== Caenorhabditis elegans Copine family protein 2 (cpna-2) ==

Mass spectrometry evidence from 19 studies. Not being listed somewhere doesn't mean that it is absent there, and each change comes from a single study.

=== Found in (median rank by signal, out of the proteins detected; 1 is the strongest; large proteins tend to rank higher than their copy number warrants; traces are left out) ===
  young adult: #810 of 5200 (2 studies, 240 to 1400)
  larva: #970 of 3300 (1 study)
  adult worm: #800 of 2100 (1 study)
  whole animal: #1500 of 5000 (3 studies, 1300 to 1700)
  dauer larva: #1500 of 3100 (1 study)
  L4 larva: #2200 of 6000 (1 study)
  whole body: #2300 of 5100 (4 studies, 1700 to 3200)
  whole organism: #2100 of 3700 (4 studies, 700 to 2400)

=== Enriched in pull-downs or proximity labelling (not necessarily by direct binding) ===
  DAF-16::TurboID pull-down vs control line pull-down, wild-type background, in streptavidin pull-downs of biotinylated proteins from whole Caenorhabditis elegans animals: 26× (n=3)
  Sip1 pull-down vs pre-immune serum control, at 20 °C, in antiserum co-immunoprecipitations from lysate of mixed-stage Caenorhabditis elegans worms: quantified only in Sip1 20 °C (n=3)
  Sip1 pull-down vs pre-immune serum control, at 37 °C, in antiserum co-immunoprecipitations from lysate of mixed-stage Caenorhabditis elegans worms: quantified only in Sip1 37 °C (n=3)
  Hsp16.2 pull-down vs pre-immune serum control, at 37 °C, in antiserum co-immunoprecipitations from lysate of mixed-stage Caenorhabditis elegans worms: quantified only in Hsp16.2 37 °C (n=3)
  ENDU-2::EGFP pull-down vs control pull-down, in anti-GFP immunoprecipitates from Caenorhabditis elegans animals: quantified only in ENDU-2 IP (n=2)
  UNC-45-miniTurbo proximity labelling vs UNC-45-FLAG negative control, in streptavidin pull-downs from young adult Caenorhabditis elegans with transgenes expressed in body wall muscle: quantified only in UNC-45 miniTurbo (n=5)